== Gallus gallus P20740 Ovostatin ==

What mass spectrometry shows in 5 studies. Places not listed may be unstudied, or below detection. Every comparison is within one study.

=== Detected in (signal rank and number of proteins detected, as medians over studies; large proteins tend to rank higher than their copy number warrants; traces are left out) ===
* egg vitelline membrane  no. 58 of 120 (1 study)
* eggshell  no. 62 of 95 (1 study)
* upper beak epithelium  no. 990 of 1500 (1 study)
* egg tooth  no. 970 of 1400 (1 study)
* midbrain  no. 3100 of 5800 (1 study)

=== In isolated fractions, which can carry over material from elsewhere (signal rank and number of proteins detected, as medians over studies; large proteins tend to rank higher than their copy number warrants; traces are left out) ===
* egg yolk, extracellular vesicles  no. 83 of 490 (1 study)